Replication protein A 14 kDa subunit (rpa3), Danio rerio [Q7ZUZ6]

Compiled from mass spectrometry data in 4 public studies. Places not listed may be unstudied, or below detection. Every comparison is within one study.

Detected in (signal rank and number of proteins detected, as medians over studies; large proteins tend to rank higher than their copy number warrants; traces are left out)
endothelial cells [rank 560 of 2000 (1 study)]
larval trunk [rank 1800 of 5700 (1 study)]
PAC2 cells [rank 2100 of 6400 (1 study)]
sperm [rank 2900 of 4700 (1 study)]

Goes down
day 28 (late stationary phase) vs day 4 (early exponential phase) — zebrafish PAC2 embryonic cell line cultured cells — 4.9-fold (n=3)
day 18 (early stationary phase) vs day 7 (mid-exponential phase) — zebrafish PAC2 embryonic cell line cultured cells — 3.2-fold (n=3)